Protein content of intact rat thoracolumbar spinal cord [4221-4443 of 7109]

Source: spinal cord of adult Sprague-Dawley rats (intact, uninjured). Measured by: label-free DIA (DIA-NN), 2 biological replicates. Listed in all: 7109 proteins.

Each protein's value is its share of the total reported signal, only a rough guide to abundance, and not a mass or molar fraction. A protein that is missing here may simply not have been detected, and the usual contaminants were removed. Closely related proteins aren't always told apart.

4221. Afdn [O35889]; 31 ppm
4222. Ssr1 [Q7TPJ0]; 31 ppm
4223. Npr2 [P16067]; 31 ppm
4224. Cops8 [Q6P4Z9]; 31 ppm
4225. Tnrc6b [A0A0G2K6R0]; 31 ppm
4226. Ash2l [A0A8I6ASM7]; 31 ppm
4227. Tmed2 [Q63524]; 31 ppm
4228. Tor1aip1 [Q5PQX1]; 31 ppm
4229. Postn [A0A8I6AHK0]; 31 ppm
4230. Akr1e2 [Q5U1Y4]; 31 ppm
4231. Glyctk [Q0VGK3]; 31 ppm
4232. Arfgap1 [Q62848]; 31 ppm
4233. Mcm2 [D3ZP96]; 31 ppm
4234. Tmem192 [Q5U1Y0]; 31 ppm
4235. Dock5 [A0A8I5ZK89]; 31 ppm
4236. Oxsr1 [A0A8I5ZNK2]; 31 ppm
4237. Lsm6 [D3ZG07]; 31 ppm
4238. Ppef1 [Q3SWT6]; 31 ppm
4239. Fkbp9 [Q66H94]; 31 ppm
4240. Fxyd6 [Q91XV6]; 31 ppm
4241. Dennd5b [A0A8I5ZYN4]; 31 ppm
4242. Cdkl5 [A0A8I5ZVL4]; 31 ppm
4243. Gabrb1 [P15431]; 31 ppm
4244. Fbxo6 [Q923V4]; 31 ppm
4245. Gas7 [A0A8I5ZM72]; 31 ppm
4246. Gale [Q4QRB0]; 31 ppm
4247. Dennd11 [Q0PGW2]; 31 ppm
4248. Dync2h1 [A0A8I6ANN6]; 31 ppm
4249. Psmc4 [Q63570]; 31 ppm
4250. Igtp [A0A8I5ZSB0]; 31 ppm
4251. Dyrk1a [Q63470]; 31 ppm
4252. Plod1 [Q63321]; 31 ppm
4253. Adat2 [B0BMY9]; 31 ppm
4254. Gria4 [P19493]; 31 ppm
4255. Meltf [D4ADK7]; 31 ppm
4256. Ogn [A0A1W2Q6Q0]; 31 ppm
4257. Pcm1 [A0A0G2K0X1]; 31 ppm
4258. Gsdmd [A0A096MJ11]; 31 ppm
4259. Cab39l [Q5XIJ7]; 30 ppm
4260. Bccip [D3ZB65]; 30 ppm
4261. Dzip3 [A0A8I6ABS6]; 30 ppm
4262. Arid1a [A0A8I6AJE2]; 30 ppm
4263. Plaat3 [P53817]; 30 ppm
4264. Ppl [D4A5T8]; 30 ppm
4265. Dgke [A0A096UWG9]; 30 ppm
4266. Atp6ap2 [Q6AXS4]; 30 ppm
4267. Dhx35 [A0A0G2JTM6]; 30 ppm
4268. Plcg1 [P10686]; 30 ppm
4269. Pcyox1l [B5DEI0]; 30 ppm
4270. Bin3 [Q68FW8]; 30 ppm
4271. Zdhhc5 [Q2THW7]; 30 ppm
4272. Stim2 [A0A8I6A6S4]; 30 ppm
4273. Ksr1 [D3ZHL1]; 30 ppm
4274. Slc9a7 [D3ZCI2]; 30 ppm
4275. Vps36 [P0C0A2]; 30 ppm
4276. Nrbf2 [Q9QYK3]; 30 ppm
4277. Rfc1 [A0A0G2JVK8]; 30 ppm
4278. Arg2 [G3V7H6]; 30 ppm
4279. Trmu [D3ZLU4]; 30 ppm
4280. Casp1 [P43527]; 30 ppm
4281. Dera [F1M1H0]; 30 ppm
4282. Aldh3b1 [Q5XI42]; 30 ppm
4283. Dym [B4F766]; 30 ppm
4284. Arg1 [P07824]; 30 ppm
4285. Timm21 [Q5U2X7]; 30 ppm
4286. Dnajc3 [Q9R0T3]; 30 ppm
4287. Smad2 [O70436]; 30 ppm
4288. Snrpb [P17136]; 30 ppm
4289. Fgb [P14480]; 30 ppm
4290. Itpk1 [A0A8I6AFB6]; 30 ppm
4291. Plod3 [Q5U367]; 30 ppm
4292. Ttyh2 [D4A4P8]; 30 ppm
4293. Khdc4 [F1LM38]; 30 ppm
4294. Abcc4 [F1M3J4]; 30 ppm
4295. C2cd2l [A0A0G2K2V4]; 30 ppm
4296. Rabgap1l [A0A8I6G9C0]; 30 ppm
4297. Tbce [Q5FVQ9]; 30 ppm
4298. Pafah1b3 [O35263]; 30 ppm
4299. C1qtnf4 [A6HN85]; 30 ppm
4300. Tmem117 [F1LWX9]; 30 ppm
4301. Rbm12 [Q6XLI7]; 30 ppm
4302. Cbx5 [B2RYU7]; 30 ppm
4303. Psmd8 [F1LMQ3]; 30 ppm
4304. Kpna3 [A0A8I5ZWC6]; 30 ppm
4305. Snx32 [F1LU14]; 29 ppm
4306. Fn3krp [B2RYN1]; 29 ppm
4307. Erh [B2RYQ5]; 29 ppm
4308. Bckdhb [P35738]; 29 ppm
4309. Gpr107 [D3ZWZ9]; 29 ppm
4310. Mboat2 [Q3T1J2]; 29 ppm
4311. Trpm2 [E9PTA2]; 29 ppm
4312. Pi4kb [A0A0G2JYH1]; 29 ppm
4313. Serpinb13 [D3ZKA0]; 29 ppm
4314. Rars2 [F7FFR1]; 29 ppm
4315. Morn4 [Q5BJS9]; 29 ppm
4316. F11r [Q9JHY1]; 29 ppm
4317. Slc2a6 [D3ZLC4]; 29 ppm
4318. Pdlim3 [A0A0G2JSM3]; 29 ppm
4319. Srpk1 [A0A0U1RRU0]; 29 ppm
4320. Cgref1 [P97586]; 29 ppm
4321. Txnl4a [D3ZSW5]; 29 ppm
4322. Spats2 [A0A8I6AE83]; 29 ppm
4323. Nck2 [D4A3M8]; 29 ppm
4324. Cog8 [A6IYY7]; 29 ppm
4325. Ero1b [A0A0G2KAP1]; 29 ppm
4326. Qsox1 [Q6IUU3]; 29 ppm
4327. Rad21 [F7EK71]; 29 ppm
4328. Castor2 [G3V665]; 29 ppm
4329. Krit1 [A0A8I6G7T1]; 29 ppm
4330. Lyrm4 [D3ZYM7]; 29 ppm
4331. Mindy3 [D3Z916]; 29 ppm
4332. Mvb12a [Q6P777]; 29 ppm
4333. Uprt [A0A8I6G3Q5]; 29 ppm
4334. Wwp1 [F7FIK1]; 29 ppm
4335. Fbxo41 [A0A0G2K9A9]; 29 ppm
4336. Art3 [A0A0G2K8S9]; 29 ppm
4337. Pdlim7 [Q9Z1Z9]; 29 ppm
4338. Serpind1 [Q64268]; 29 ppm
4339. C1h19orf12 [D3ZWS2]; 29 ppm
4340. Psmb3 [P40112]; 29 ppm
4341. Tmem87a [A0A8I6ACY3]; 29 ppm
4342. Crlf3 [A0A8I6AEZ7]; 29 ppm
4343. Ttc5 [Q5BK48]; 29 ppm
4344. Abca5 [Q8CF82]; 29 ppm
4345. Txnl4b [Q5FVI5]; 29 ppm
4346. Asphd2 [Q5HZW3]; 29 ppm
4347. Mtmr7 [A0A0G2K1P1]; 29 ppm
4348. Stk16 [P57760]; 29 ppm
4349. Retsat [A0A8I6A1R3]; 29 ppm
4350. Ube2s [B5DFI8]; 29 ppm
4351. Dcaf1 [D3ZKB7]; 29 ppm
4352. Tubgcp2 [A6HXD6]; 29 ppm
4353. Fam177a1 [A0A8I5Y661]; 29 ppm
4354. Trh [P01150]; 29 ppm
4355. Mrpl18 [A0A8I5Y0J7]; 29 ppm
4356. Sf3b6 [A0A8I6AFT8]; 29 ppm
4357. Mgrn1 [A0A0G2K0Z6]; 29 ppm
4358. Dnm2 [A0A8I6A1C6]; 29 ppm
4359. Pef1 [Q641Z8]; 29 ppm
4360. Emc3 [Q5U2V8]; 29 ppm
4361. Cyb5r2 [Q6AY12]; 29 ppm
4362. Snrpe [A0A8I6G8H1]; 29 ppm
4363. Erg28 [D3ZBN4]; 28 ppm
4364. Tns3 [A0A8I5ZST1]; 28 ppm
4365. Sltm [A0A0G2K904]; 28 ppm
4366. Mtrf1 [M0RDC8]; 28 ppm
4367. Ramp1 [Q9JJ74]; 28 ppm
4368. Bax [Q63690]; 28 ppm
4369. Eif2b1 [Q64270]; 28 ppm
4370. Ppfibp2 [A0A0G2K383]; 28 ppm
4371. Aftph [A0A8I6A421]; 28 ppm
4372. Grid2ip [A0A8I6A1R4]; 28 ppm
4373. Rae1 [Q3SWS8]; 28 ppm
4374. Smim12 [D4ACP2]; 28 ppm
4375. Shank2 [Q9QX74]; 28 ppm
4376. Sec24d [G3V9S9]; 28 ppm
4377. Gatad2b [Q4V8E1]; 28 ppm
4378. Lpcat3 [Q5FVN0]; 28 ppm
4379. Psmb8 [P28064]; 28 ppm
4380. Mcat [D3ZPF2]; 28 ppm
4381. Mettl16 [A0A8I5ZQX2]; 28 ppm
4382. Shank1 [Q9WV48]; 28 ppm
4383. Armc10 [B1WBW4]; 28 ppm
4384. Aagab [Q9R0Z7]; 28 ppm
4385. Usp31 [D3ZU27]; 28 ppm
4386. Raver1 [Q5XI28]; 28 ppm
4387. ENSRNOG00000066660 [A0A8I5ZR88]; 28 ppm
4388. Commd8 [B0K015]; 28 ppm
4389. Nova2 [F1M4H5]; 28 ppm
4390. Usp46 [F1M625]; 28 ppm
4391. Pgam2 [P16290]; 28 ppm
4392. Abcb8 [Q5RKI8]; 28 ppm
4393. Xylb [Q3MIF4]; 28 ppm
4394. Mettl3 [F7FFC6]; 28 ppm
4395. Parp12 [D4A3V3]; 28 ppm
4396. Nrp2 [O35276]; 28 ppm
4397. Nrip3 [D4A2K5]; 28 ppm
4398. Sec16a [A0A8I5ZTA3]; 28 ppm
4399. Nhlrc2 [A0A8I6APX7]; 28 ppm
4400. Igsf11 [Q5U2P2]; 28 ppm
4401. Pspc1 [Q4KLH4]; 28 ppm
4402. Ipo8 [A0A0G2K6J6]; 28 ppm
4403. Cdk11b [D4A3G2]; 28 ppm
4404. Adi1 [Q562C9]; 28 ppm
4405. Penk [P04094]; 28 ppm
4406. Rras [D3Z8L7]; 28 ppm
4407. Nlgn3 [Q62889]; 28 ppm
4408. Coq3 [Q63159]; 28 ppm
4409. Clstn3 [A0A8I5Y929]; 28 ppm
4410. Abcc1 [Q8CG09]; 28 ppm
4411. Mtif2 [A0A8I5Y2H0]; 28 ppm
4412. Smarcc1 [A0A0G2K9D6]; 28 ppm
4413. Mlf2 [A0A0G2K8Z8]; 28 ppm
4414. Coq7 [Q63619]; 28 ppm
4415. Cmas [Q5M963]; 28 ppm
4416. Sepsecs [A6IJH3]; 28 ppm
4417. Nudcd2 [Q5M823]; 28 ppm
4418. Eif2d [Q5PPG7]; 28 ppm
4419. Rbbp4 [A0A8I6AQI0]; 28 ppm
4420. Nol3 [Q62881]; 27 ppm
4421. Htatip2 [B0BNF8]; 27 ppm
4422. Ralbp1 [Q5FVT1]; 27 ppm
4423. Aspscr1 [A0A8I5ZMJ8]; 27 ppm
4424. Ctss [A0A8I6AES4]; 27 ppm
4425. Serpinf1 [A0A8J8XL70]; 27 ppm
4426. Pam16 [D3ZZV1]; 27 ppm
4427. Rsrc2 [Q5PQR4]; 27 ppm
4428. Nkiras2 [D3ZCK2]; 27 ppm
4429. Comtd1 [A0A8I5ZME1]; 27 ppm
4430. Rnaseh2a [Q5U209]; 27 ppm
4431. Gtpbp4 [Q99P77]; 27 ppm
4432. Fndc3a [A0A8I5ZVT2]; 27 ppm
4433. Isoc2a [A0A8I6GL72]; 27 ppm
4434. Sema4g [D4A6G2]; 27 ppm
4435. Nek3 [D3ZTD6]; 27 ppm
4436. Camsap1 [D3Z8E6]; 27 ppm
4437. Fgd4 [O88387]; 27 ppm
4438. Ica1 [Q63054]; 27 ppm
4439. Josd2 [A0A8I6GJF0]; 27 ppm
4440. Phactr2 [A0A8I6AEE3]; 27 ppm
4441. Eif2s3y [C9WPN6]; 27 ppm
4442. Kcmf1 [B2RZ97]; 27 ppm
4443. Nptx1 [P47971]; 27 ppm